Schizosaccharomyces pombe snx4 – Sorting nexin-4

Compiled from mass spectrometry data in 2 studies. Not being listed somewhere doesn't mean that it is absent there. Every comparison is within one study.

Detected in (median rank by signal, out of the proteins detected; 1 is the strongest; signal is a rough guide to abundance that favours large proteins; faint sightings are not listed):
cultured cells	no. 1800 of 3600 (1 study)

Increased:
phosphate-free medium for 4 h vs before starvation, in Schizosaccharomyces pombe whole-cell lysates: 1.4x
phosphate-free medium for 8 h vs before starvation, in Schizosaccharomyces pombe whole-cell lysates: 1.6x
phosphate-free medium for 12 h vs before starvation, in Schizosaccharomyces pombe whole-cell lysates: 1.8x
phosphate-free medium for 24 h vs before starvation, in Schizosaccharomyces pombe whole-cell lysates: 1.7x